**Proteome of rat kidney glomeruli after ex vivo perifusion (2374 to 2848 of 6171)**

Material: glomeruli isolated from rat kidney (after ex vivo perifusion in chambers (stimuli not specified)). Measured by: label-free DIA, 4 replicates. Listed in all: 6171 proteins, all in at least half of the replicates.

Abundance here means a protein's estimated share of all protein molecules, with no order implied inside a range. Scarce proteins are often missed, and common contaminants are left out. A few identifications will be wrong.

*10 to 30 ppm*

| gene | description |
| --- | --- |
| AABR07016623.1 | Large ribosomal subunit protein eL28 |
| Aadac | Arylacetamide deacetylase |
| Aarsd1 | Alanyl-tRNA editing protein Aarsd1 |
| Abce1 | ATP binding cassette subfamily E member 1 |
| Abcg2 | Broad substrate specificity ATP-binding cassette transporter ABCG2 |
| Abhd12 | Lysophosphatidylserine lipase ABHD12 |
| Abhd17a | Alpha/beta hydrolase domain-containing protein 17A |
| Abhd6 | Monoacylglycerol lipase ABHD6 |
| Abraxas2 | Abraxas 2, BRISC complex subunit |
| Acad11 | Acyl-CoA dehydrogenase family member 11 |
| Acap2 | Arf-GAP with coiled-coil, ANK repeat and PH domain-containing protein 2 |
| Acin1 | Apoptotic chromatin condensation inducer 1 |
| Actr10 | Actin related protein 10 |
| Acyp1 | Acylphosphatase |
| Adam17 | Disintegrin and metalloproteinase domain-containing protein 17 |
| Adamtsl5 | ADAMTS-like 5 |
| Adprh | ADP-ribosylhydrolase ARH1 |
| Adrm1 | Proteasomal ubiquitin receptor ADRM1 |
| Afdn | Afadin |
| Aga | N(4)-(Beta-N-acetylglucosaminyl)-L-asparaginase |
| Ago2 | Protein argonaute-2 |
| Ahsg | Alpha-2-HS-glycoprotein |
| Akr1c1 | Aldo-keto reductase family 1, member C1 |
| Aldh5a1 | Succinate-semialdehyde dehydrogenase, mitochondrial |
| Alox12 | Polyunsaturated fatty acid lipoxygenase ALOX12 |
| Ank3 | Ankyrin-3 |
| Ankfy1 | Ankyrin repeat and FYVE domain containing 1 |
| Ano10 | Anoctamin |
| Ap3d1 | Adaptor related protein complex 3 subunit delta 1 |
| Apeh | Acylamino-acid-releasing enzyme |
| Aplp2 | Amyloid beta precursor like protein 2 |
| Apol11a | Apolipoprotein L 11a |
| Aqr | RNA helicase aquarius |
| Arhgap24 | Rho GTPase-activating protein 24 |
| Arhgap25 | Rho GTPase activating protein 25 |
| Arhgef1 | Rho guanine nucleotide exchange factor 1 |
| Arhgef12 | Rho guanine nucleotide exchange factor 12 |
| Arhgef15 | Rho guanine nucleotide exchange factor 15 |
| Arhgef17 | Rho guanine nucleotide exchange factor 17 |
| Arl2 | ADP-ribosylation factor-like protein 2 |
| Arrdc1 | Arrestin domain-containing protein 1 |
| Asmtl | Acetylserotonin O-methyltransferase-like |
| Aspa | Aspartoacylase |
| Atad1 | Outer mitochondrial transmembrane helix translocase |
| Atp13a1 | Endoplasmic reticulum transmembrane helix translocase |
| Atp6v1g3 | V-type proton ATPase subunit G |
| Atpaf2 | ATP synthase mitochondrial F1 complex assembly factor 2 |
| Aup1 | Lipid droplet-regulating VLDL assembly factor AUP1 |
| Bcl7c | BAF chromatin remodeling complex subunit BCL7C |
| Bcs1l | Mitochondrial chaperone BCS1 |
| Bhmt | Betaine--homocysteine S-methyltransferase 1 |
| Bpgm | Phosphoglycerate mutase |
| Btd | Biotinidase |
| Bub3 | Mitotic checkpoint protein BUB3 |
| C17h5orf24 | Similar to RIKEN cDNA B230219D22 |
| C1galt1c1 | C1GALT1-specific chaperone 1 |
| Calcrl | Calcitonin gene-related peptide type 1 receptor |
| Camk2d | Calcium/calmodulin-dependent protein kinase type II subunit delta |
| Cars2 | cysteine--tRNA ligase |
| Cavin3 | Caveolae-associated protein 3 |
| Cbr1l3 | Carbonyl reductase (NADPH) |
| Cbs | Cystathionine beta-synthase |
| Ccar1 | Cell division cycle and apoptosis regulator 1 |
| Ccdc22 | Coiled-coil domain-containing protein 22 |
| Ccdc91 | Coiled-coil domain-containing protein 91 |
| Ccny | Cyclin Y |
| Ccs | Copper chaperone for superoxide dismutase |
| Cd2bp2 | Cd2 (cytoplasmic tail) binding protein 2 |
| Cdc16 | Cell division cycle 16 |
| Cdc5l | Cell division cycle 5-like protein |
| Cdhr2 | Cadherin-related family member 2 |
| Ceacam1 | Cell adhesion molecule CEACAM1 |
| Cep135 | Centrosomal protein 135 |
| Cers2 | Ceramide synthase 2 |
| Ces2h | Carboxylic ester hydrolase |
| Cetn2 | Centrin 2 |
| Cfl2 | Cofilin-2 |
| Chchd7 | Coiled-coil-helix-coiled-coil-helix domain-containing protein 7 |
| Chmp6 | Charged multivesicular body protein 6 |
| Cib1 | Calcium and integrin-binding protein 1 |
| Cldnd1 | Claudin domain containing 1 |
| Clptm1 | CLPTM1 regulator of GABA type A receptor forward trafficking |
| Coch | Cochlin |
| Col4a5 | Collagen type IV alpha 5 chain |
| Colgalt1 | procollagen galactosyltransferase |
| Commd10 | COMM domain containing 10 |
| Comtd1 | Catechol-O-methyltransferase domain containing 1 |
| Cops3 | COP9 signalosome complex subunit 3 |
| Cpsf7 | Cleavage and polyadenylation specificity factor subunit 7 |
| Creld1 | Protein disulfide isomerase Creld1 |
| Crp | C-reactive protein |
| Crtap | Cartilage associated protein |
| Csnk1d | Casein kinase I isoform delta |
| Csnk2a2 | Casein kinase II subunit alpha |
| Cspg4 | Chondroitin sulfate proteoglycan 4 |
| Cstf2 | Cleavage stimulation factor subunit 2 |
| Ctbp2 | C-terminal-binding protein 2 |
| Ctdsp1 | protein-serine/threonine phosphatase |
| Ctsc | Dipeptidyl peptidase 1 |
| Cttnbp2nl | CTTNBP2 N-terminal like |
| Cul1 | Cullin 1 |
| Cul2 | Cullin 2 |
| Cul3 | Cullin-3 |
| Cul4a | Cullin 4A |
| Cul5 | Cullin-5 |
| Custos | Protein CUSTOS |
| Cyba | Cytochrome b-245 light chain |
| Cyp20a1 | Cytochrome P450 20A1 |
| Cyp51a1 | Lanosterol 14-alpha demethylase |
| Cyrib | CYFIP related Rac1 interactor B |
| Cyth3 | Cytohesin-3 |
| Czib | CXXC motif containing zinc binding protein |
| Dap3 | Small ribosomal subunit protein mS29 |
| Dars2 | Aspartate--tRNA ligase, mitochondrial |
| Dctn6 | Dynactin subunit 6 |
| Ddo | D-aspartate oxidase |
| Dhcr7 | 7-dehydrocholesterol reductase |
| Dhrs2 | Dehydrogenase/reductase 2 |
| Dhrs7 | Dehydrogenase/reductase 7 |
| Dip2b | Disco-interacting protein 2 homolog B |
| Dnajb12 | DnaJ heat shock protein family (Hsp40) member B12 |
| Dnajb4 | DnaJ heat shock protein family (Hsp40) member B4 |
| Dnajc9 | DnaJ heat shock protein family (Hsp40) member C9 |
| Dnttip2 | Deoxynucleotidyltransferase, terminal, interacting protein 2 |
| Dock6 | Dedicator of cytokinesis 6 |
| Dus2 | Dihydrouridine synthase 2 |
| Dusp3 | Dual specificity protein phosphatase |
| Dut | Deoxyuridine 5'-triphosphate nucleotidohydrolase |
| Ece1 | Endothelin-converting enzyme 1 |
| Ecm1 | Extracellular matrix protein 1 |
| Edc4 | Enhancer of mRNA-decapping protein 4 |
| Ednrb | Endothelin receptor type B |
| Efemp2 | EGF containing fibulin extracellular matrix protein 2 |
| Efnb1 | Ephrin-B1 |
| Eif2a | Eukaryotic translation initiation factor 2A |
| Elp1 | Elongator complex protein 1 |
| Elp3 | Elongator complex protein 3 |
| Emb | Embigin |
| Eny2 | Transcription and mRNA export factor ENY2 |
| Epcam | Epithelial cell adhesion molecule |
| Erap1 | Endoplasmic reticulum aminopeptidase 1 |
| Erg | ETS transcription factor ERG |
| Etf1 | Eukaryotic peptide chain release factor subunit 1 |
| Etl4 | Enhancer trap locus 4 |
| Eva1a | Eva-1 homolog A, regulator of programmed cell death |
| Exoc8 | Exocyst complex component 8 |
| Exosc6 | Exosome component 6 |
| Faf2 | FAS-associated factor 2 |
| Fars2 | Phenylalanine--tRNA ligase, mitochondrial |
| Fasn | Fatty acid synthase |
| Fdps | Farnesyl pyrophosphate synthase |
| Fetub | Fetuin-B |
| Fgd5 | FYVE, RhoGEF and PH domain containing 5 |
| Fhod1 | Formin homology 2 domain containing 1 |
| Fkbp5 | peptidylprolyl isomerase |
| Foxred1 | FAD-dependent oxidoreductase domain-containing protein 1 |
| Fut11 | GDP-fucose protein O-fucosyltransferase 4 |
| Fxr1 | RNA-binding protein FXR1 |
| Fxr2 | FMR1 autosomal homolog 2 |
| Fxyd6 | FXYD domain-containing ion transport regulator 6 |
| Fzd2 | Frizzled-2 |
| Galnt1 | Polypeptide N-acetylgalactosaminyltransferase 1 |
| Galnt11 | Polypeptide N-acetylgalactosaminyltransferase 11 |
| Gba1 | Glucosylceramidase |
| Gba3 | Glucosylceramidase beta 3 |
| Gbe1 | 1,4-alpha-glucan branching enzyme |
| Gbp2 | Guanylate-binding protein 2 |
| Gbp7 | Guanylate binding protein 7 |
| Gcat | Glycine C-acetyltransferase |
| Gid8 | GID complex subunit 8 homolog |
| Gimap1 | GTPase, IMAP family member 1 |
| Glod5 | Glyoxalase domain-containing protein 5 |
| Gna12 | Guanine nucleotide-binding protein subunit alpha-12 |
| Gnai1 | Guanine nucleotide-binding protein G(i) subunit alpha-1 |
| Gosr2 | Golgi SNAP receptor complex member 2 |
| Gphn | Gephyrin |
| Gtpbp1 | GTP-binding protein 1 |
| Guk1 | guanylate kinase |
| Gusb | Beta-glucuronidase |
| H1f10 | H1.10 linker histone |
| Hacd3 | Very-long-chain (3R)-3-hydroxyacyl-CoA dehydratase |
| Hcfc1 | Host cell factor 1 |
| Hdhd5 | Haloacid dehalogenase like hydrolase domain containing 5 |
| Hgd | Homogentisate 1,2-dioxygenase |
| Hgsnat | Heparan-alpha-glucosaminide N-acetyltransferase |
| Hmgn2 | Non-histone chromosomal protein HMG-17 |
| Hnrnpul1 | Heterogeneous nuclear ribonucleoprotein U-like 1 |
| Hspa13 | Heat shock 70 kDa protein 13 |
| Hsph1 | Heat shock protein 105 kDa |
| Htatip2 | Oxidoreductase HTATIP2 |
| Iars1 | isoleucine--tRNA ligase |
| Iba57 | Iron-sulfur cluster assembly factor IBA57 |
| Ier3ip1 | Immediate early response 3-interacting protein 1 |
| Ifi47 | Interferon gamma inducible protein 47 |
| Igf2r | Insulin-like growth factor 2 receptor |
| Igh-1a | Ig gamma-2B chain C region |
| Igtp | Interferon gamma induced GTPase |
| Ilf2 | Interleukin enhancer-binding factor 2 |
| Ilvbl | 2-hydroxyacyl-CoA lyase 2 |
| Inpp5k | Inositol polyphosphate-5-phosphatase K |
| Irgm | Immunity-related GTPase family M protein |
| Itih4 | Inter-alpha-trypsin inhibitor heavy chain 4 |
| Itih5 | Inter-alpha-trypsin inhibitor heavy chain 5 |
| Itpr3 | Inositol 1,4,5-trisphosphate-gated calcium channel ITPR3 |
| Iyd | Iodotyrosine deiodinase 1 |
| Jak1 | Tyrosine-protein kinase |
| Jam2 | Junctional adhesion molecule 2 |
| Kank4 | KN motif and ankyrin repeat domains 4 |
| Kcnj16 | Inward rectifier potassium channel 16 |
| Kdm1a | Lysine-specific histone demethylase |
| Kif13b | Kinesin family member 13B |
| L3hypdh | trans-L-3-hydroxyproline dehydratase |
| Lage3 | L antigen family, member 3 |
| Lama2 | Laminin subunit alpha 2 |
| Lamp2 | Lysosome-associated membrane glycoprotein 2 |
| Lamtor5 | Ragulator complex protein LAMTOR5 |
| Lancl1 | Glutathione S-transferase LANCL1 |
| Lcp1 | Lymphocyte cytosolic protein 1 |
| Ldlrap1 | Low density lipoprotein receptor adapter protein 1 |
| Lias | Lipoyl synthase, mitochondrial |
| Llgl2 | LLGL scribble cell polarity complex component 2 |
| Lman2l | Lectin, mannose-binding 2-like |
| LOC120093108 | Dehydrogenase/reductase SDR family member 7-like |
| Lrrc57 | Leucine-rich repeat-containing protein 57 |
| Lrrc8a | Volume-regulated anion channel subunit LRRC8A |
| Lrrfip1 | Leucine-rich repeat flightless-interacting protein 1 |
| Lsp1 | Lymphocyte-specific protein 1 |
| Lxn | Latexin |
| Map2k2 | Dual specificity mitogen-activated protein kinase kinase 2 |
| Mapkapk2 | non-specific serine/threonine protein kinase |
| Marchf5 | E3 ubiquitin-protein ligase MARCHF5 |
| Mark2 | Serine/threonine-protein kinase MARK2 |
| Mat2a | S-adenosylmethionine synthase isoform type-2 |
| Mat2b | Methionine adenosyltransferase 2 subunit beta |
| Matn1 | Matrilin 1 |
| Meis2 | Meis homeobox 2 |
| Memo1 | Protein MEMO1 |
| Mep1a | Meprin A subunit alpha |
| Mff | Mitochondrial fission factor |
| Mideas | Mitotic deacetylase associated SANT domain protein |
| Minpp1 | Multiple inositol polyphosphate phosphatase 1 |
| Misp3 | MISP family member 3 |
| Mix23 | Protein MIX23 |
| Mob1a | MOB kinase activator 1A |
| Mob4 | MOB-like protein phocein |
| Mospd2 | Motile sperm domain containing 2 |
| Mri1 | Methylthioribose-1-phosphate isomerase |
| Mrpl15 | Large ribosomal subunit protein uL15m |
| Mrpl19 | Large ribosomal subunit protein bL19m |
| Mrpl23 | Large ribosomal subunit protein uL23m |
| Mrpl34 | Large ribosomal subunit protein bL34m |
| Mrpl39 | Mitochondrial ribosomal protein L39 |
| Mrpl44 | Large ribosomal subunit protein mL44 |
| Mrpl48 | Mitochondrial ribosomal protein L48 |
| Mrpl49 | Large ribosomal subunit protein mL49 |
| Mrps10 | Small ribosomal subunit protein uS10m |
| Mrps11 | Mitochondrial ribosomal protein S11 |
| Mrps14 | Mitochondrial ribosomal protein S14 |
| Mrps16 | Small ribosomal subunit protein bS16m |
| Mrps27 | Mitochondrial ribosomal protein S27 |
| Mrps31 | Small ribosomal subunit protein mS31 |
| Mrps35 | Mitochondrial ribosomal protein S35 |
| Mtss1 | MTSS I-BAR domain containing 1 |
| Naa15 | N(alpha)-acetyltransferase 15, NatA auxiliary subunit |
| Nagk | N-acetyl-D-glucosamine kinase |
| Naprt | Nicotinate phosphoribosyltransferase |
| Nars1 | Asparagine--tRNA ligase, cytoplasmic |
| Naxd | ATP-dependent (S)-NAD(P)H-hydrate dehydratase |
| Necap2 | Adaptin ear-binding coat-associated protein 2 |
| Nfic | Nuclear factor 1 |
| Nfyc | Nuclear transcription factor Y subunit gamma |
| Nmnat1 | Nicotinamide-nucleotide adenylyltransferase |
| Nolc1 | Nucleolar and coiled-body phosphoprotein 1 |
| Nos3 | Nitric oxide synthase 3 |
| Nploc4 | Nuclear protein localization protein 4 homolog |
| Npr3 | Atrial natriuretic peptide receptor 3 |
| Nsdhl | Sterol-4-alpha-carboxylate 3-dehydrogenase, decarboxylating |
| Nt5c3a | 5'-nucleotidase |
| Nudcd2 | NudC domain-containing protein 2 |
| Nudt14 | Nudix hydrolase 14 |
| Nudt19 | Acyl-coenzyme A diphosphatase NUDT19 |
| Nudt9 | ADP-ribose pyrophosphatase, mitochondrial |
| Nup37 | Nucleoporin 37 |
| Nup62 | Nuclear pore glycoprotein p62 |
| Olfml1 | Olfactomedin-like protein 1 |
| Olfml2a | Olfactomedin-like 2A |
| Oma1 | Metalloendopeptidase OMA1, mitochondrial |
| Osbp | Oxysterol-binding protein |
| Oxsm | 3-oxoacyl-[acyl-carrier-protein] synthase, mitochondrial |
| Oxsr1 | Serine/threonine-protein kinase OSR1 |
| P4ha1 | Prolyl 4-hydroxylase subunit alpha-1 |
| Pacs1 | Phosphofurin acidic cluster sorting protein 1 |
| Pacsin3 | Protein kinase C and casein kinase substrate in neurons 3 |
| Pafah1b3 | Platelet-activating factor acetylhydrolase IB subunit alpha1 |
| Pafah2 | Platelet-activating factor acetylhydrolase 2, cytoplasmic |
| Parp1 | Poly [ADP-ribose] polymerase 1 |
| Parp12 | Poly (ADP-ribose) polymerase family, member 12 |
| Pars2 | Probable proline--tRNA ligase, mitochondrial |
| Pdcd4 | Programmed cell death protein 4 |
| Pdlim4 | PDZ and LIM domain protein 4 |
| Pdp1 | [Pyruvate dehydrogenase [acetyl-transferring]]-phosphatase 1, mitochondrial |
| Pdzd11 | PDZ domain-containing protein 11 |
| Pex11b | Peroxisomal biogenesis factor 11 beta |
| Pgp | Glycerol-3-phosphate phosphatase |
| Phactr4 | Phosphatase and actin regulator 4 |
| Piezo1 | Piezo-type mechanosensitive ion channel component 1 |
| Pip4k2c | Phosphatidylinositol 5-phosphate 4-kinase type-2 gamma |
| Pir | Pirin |
| Pklr | Pyruvate kinase PKLR |
| Pla2g4a | Cytosolic phospholipase A2 |
| Plaa | Phospholipase A-2-activating protein |
| Plcb3 | 1-phosphatidylinositol 4,5-bisphosphate phosphodiesterase beta-3 |
| Plekhf1 | Pleckstrin homology domain-containing family F member 1 |
| Plekhf2 | Pleckstrin homology and FYVE domain containing 2 |
| Plekho2 | Pleckstrin homology domain containing O2 |
| Pllp | Plasmolipin |
| Plod3 | Multifunctional procollagen lysine hydroxylase and glycosyltransferase LH3 |
| Plscr3 | Phospholipid scramblase 3 |
| Pofut1 | GDP-fucose protein O-fucosyltransferase 1 |
| Polr2a | DNA-directed RNA polymerase subunit |
| Polr2b | DNA-directed RNA polymerase subunit beta |
| Polr2c | RNA polymerase II subunit C |
| Ppm1f | Protein phosphatase 1F |
| Ppm1g | Protein phosphatase 1G |
| Ppp1r12c | Protein phosphatase 1 regulatory subunit |
| Ppp2r2d | Serine/threonine-protein phosphatase 2A 55 kDa regulatory subunit B delta isoform |
| Ppp2r5e | Serine/threonine-protein phosphatase 2A 56 kDa regulatory subunit |
| Pqbp1 | Polyglutamine-binding protein 1 |
| Prom1 | Prominin 1 |
| Prpf40a | Pre-mRNA processing factor 40 homolog A |
| Prpsap2 | Phosphoribosyl pyrophosphate synthase-associated protein 2 |
| Psmd1 | 26S proteasome non-ATPase regulatory subunit 1 |
| Psmd5 | 26S proteasome non-ATPase regulatory subunit 5 |
| Psmd9 | 26S proteasome non-ATPase regulatory subunit 9 |
| Pspc1 | Paraspeckle component 1 |
| Ptp4a2 | Protein tyrosine phosphatase type IVA 2 |
| Ptpn12 | Tyrosine-protein phosphatase non-receptor type 12 |
| Ptpn6 | Tyrosine-protein phosphatase non-receptor type 6 |
| Ptpra | Receptor-type tyrosine-protein phosphatase alpha |
| Ptrh2 | peptidyl-tRNA hydrolase |
| Pttg1ip | Pituitary tumor-transforming gene 1 protein-interacting protein |
| Pxmp2 | Peroxisomal membrane protein 2 |
| Pxmp4 | Peroxisomal membrane protein 4 |
| Rab13 | Ras-related protein Rab-13 |
| Rab29 | Ras-related protein Rab-7L1 |
| Rab9a | Ras-related protein Rab-9A |
| Rangap1 | RAN GTPase activating protein 1 |
| Rbbp4-ps2 | RB binding protein 4, chromatin remodeling factor, pseudogene 2 |
| Rbm4b | RNA-binding protein 4B |
| Rdh13 | Retinol dehydrogenase 13 |
| Reep3 | Receptor expression-enhancing protein |
| Reep5 | Receptor expression-enhancing protein 5 |
| Reep6 | Receptor expression-enhancing protein 6 |
| Rhod | Ras homolog family member D |
| Rig1 | RNA helicase |
| Ripor1 | Rho family-interacting cell polarization regulator 1 |
| Rmdn3 | Regulator of microtubule dynamics protein 3 |
| Rnaset2-ps1 | Ribonuclease T2, pseudogene 1 |
| Rock1 | Rho-associated protein kinase 1 |
| Rps6ka3 | Ribosomal protein S6 kinase |
| Rtn4ip1 | Reticulon 4 interacting protein 1 |
| Rufy1 | RUN and FYVE domain containing 1 |
| Sars1 | Serine--tRNA ligase, cytoplasmic |
| Sart1 | U4/U6.U5 tri-snRNP-associated protein 1 |
| Sart3 | Spliceosome associated factor 3, U4/U6 recycling protein |
| Scamp1 | Secretory carrier-associated membrane protein 1 |
| Scfd1 | Sec1 family domain-containing protein 1 |
| Sdhc | Succinate dehydrogenase cytochrome b560 subunit, mitochondrial |
| Sec23b | Protein transport protein SEC23 |
| Sec24a | SEC24 homolog A, COPII coat complex component |
| Sec24c | SEC24 homolog C, COPII coat complex component |
| Serpinf1 | Serpin family F member 1 |
| Serpinf2 | Serpin family F member 2 |
| Sh3glb1 | Endophilin-B1 |
| Shroom4 | Shroom family member 4 |
| Siae | Sialate O-acetylesterase |
| Sil1 | Nucleotide exchange factor SIL1 |
| Sirt2 | NAD-dependent protein deacetylase sirtuin-2 |
| Slain2 | SLAIN motif family, member 2 |
| Slc12a7 | Solute carrier family 12 member 7 |
| Slc15a2 | Solute carrier family 15 member 2 |
| Slc17a3 | Solute carrier family 17 member 3 |
| Slc22a12 | Solute carrier family 22 member 12 |
| Slc23a1 | Solute carrier family 23 member 1 |
| Slc25a16 | Solute carrier family 25 member 16 |
| Slc25a30 | Kidney mitochondrial carrier protein 1 |
| Slc25a42 | Mitochondrial coenzyme A transporter SLC25A42 |
| Slc29a3 | Equilibrative nucleoside transporter 3 |
| Slc34a3 | Sodium-dependent phosphate transport protein 2C |
| Slc6a6 | Sodium- and chloride-dependent taurine transporter |
| Slc6a8 | Sodium- and chloride-dependent creatine transporter 1 |
| Slc8a1 | Sodium/calcium exchanger 1 |
| Slmap | Sarcolemmal membrane-associated protein |
| Smap2 | Small ArfGAP2 |
| Smtn | Smoothelin |
| Snf8 | Vacuolar-sorting protein SNF8 |
| Snrpb2 | Small nuclear ribonucleoprotein polypeptide B2 |
| Sntb1 | Syntrophin, beta 1 |
| Snx18 | Sorting nexin |
| Son | SON DNA and RNA binding protein |
| Sp100 | SP100 nuclear antigen |
| Spg7 | Mitochondrial inner membrane m-AAA protease component paraplegin |
| Spin1 | Spindlin-1 |
| Sptb | Spectrin beta chain |
| Srsf9 | Serine/arginine-rich splicing factor 9 |
| St3gal1 | CMP-N-acetylneuraminate-beta-galactosamide-alpha-2,3-sialyltransferase 1 |
| St3gal5 | Lactosylceramide alpha-2,3-sialyltransferase |
| St3gal6 | Type 2 lactosamine alpha-2,3-sialyltransferase |
| Stat6 | Signal transducer and activator of transcription |
| Stau1 | Staufen double-stranded RNA binding protein 1 |
| Stom | Stomatin |
| Stt3b | dolichyl-diphosphooligosaccharide--protein glycotransferase |
| Stx12 | Syntaxin-12 |
| Stx18 | Syntaxin-18 |
| Tap1 | Antigen peptide transporter 1 |
| Tcerg1 | Transcription elongation regulator 1 |
| Tdrp | Testis development-related protein |
| Tek | receptor protein-tyrosine kinase |
| Tha1 | Threonine aldolase 1 |
| Thop1 | Thimet oligopeptidase |
| Thumpd1 | THUMP domain containing 1 |
| Timm10b | Mitochondrial import inner membrane translocase subunit Tim10 B |
| Tm9sf4 | Transmembrane 9 superfamily member 4 |
| Tmem186 | Transmembrane protein 186 |
| Tmem214 | Transmembrane protein 214 |
| Tmem26 | Transmembrane protein 26 |
| Tmtc3 | dolichyl-phosphate-mannose--protein mannosyltransferase |
| Tmub1 | Transmembrane and ubiquitin-like domain-containing protein 1 |
| Tmx4 | Thioredoxin-related transmembrane protein 4 |
| Tnpo1 | Transportin 1 |
| Tom1 | Target of myb1 membrane trafficking protein |
| Tor1aip2 | Torsin-1A-interacting protein 2 |
| Tor1b | Torsin |
| Tpp2 | Tripeptidyl-peptidase 2 |
| Trappc12 | Trafficking protein particle complex subunit 12 |
| Trappc4 | Trafficking protein particle complex subunit 4 |
| Trappc5 | Trafficking protein particle complex subunit 5 |
| Trnt1 | tRNA nucleotidyl transferase 1 |
| Trpv4 | Transient receptor potential cation channel subfamily V member 4 |
| Ttc19 | Tetratricopeptide repeat protein 19, mitochondrial |
| Ttgn1 | Trans-Golgi network integral membrane protein TGN38 |
| Tubg1 | Tubulin gamma-1 chain |
| Txlna | Taxilin alpha |
| Uap1l1 | UDP-N-acetylglucosamine pyrophosphorylase 1 like 1 |
| Uba5 | Ubiquitin-like modifier-activating enzyme 5 |
| Ubap2l | Ubiquitin associated protein 2-like |
| Ube2e3 | E2 ubiquitin-conjugating enzyme |
| Ube2z | Ubiquitin-conjugating enzyme E2 Z |
| Ubl4a | Ubiquitin-like protein 4A |
| Ubqln2 | Ubiquilin 2 |
| Ubxn1 | UBX domain-containing protein 1 |
| Ufd1 | Ubiquitin recognition factor in ER-associated degradation protein 1 |
| Ufl1 | E3 UFM1-protein ligase 1 |
| Ugt8 | 2-hydroxyacylsphingosine 1-beta-galactosyltransferase |
| Umod | Uromodulin |
| Umps | Uridine 5'-monophosphate synthase |
| Uqcc2 | Ubiquinol-cytochrome-c reductase complex assembly factor 2 |
| Vegfa | Vascular endothelial growth factor A |
| Vill | Villin-like |
| Vma21 | Vacuolar ATPase assembly factor VMA21 |
| Vps36 | Vacuolar protein-sorting-associated protein 36 |
| Vps4b | vesicle-fusing ATPase |
| Vwa1 | von Willebrand factor A domain-containing protein 1 |
| Wars1 | Tryptophan--tRNA ligase, cytoplasmic |
| Washc4 | WASH complex subunit 4 |
| Washc5 | WASH complex subunit 5 |
| Wasl | Actin nucleation-promoting factor WASL |
| Wdfy1 | WD repeat and FYVE domain containing 1 |
| Wls | Protein wntless homolog |
| Xrn2 | 5'-3' exoribonuclease |
| Xylb | Xylulose kinase |
| Yars2 | Tyrosine--tRNA ligase, mitochondrial |
| Yif1a | Protein YIF1 |
| Ykt6 | Synaptobrevin homolog YKT6 |
| Zranb2 | Zinc finger Ran-binding domain-containing protein 2 |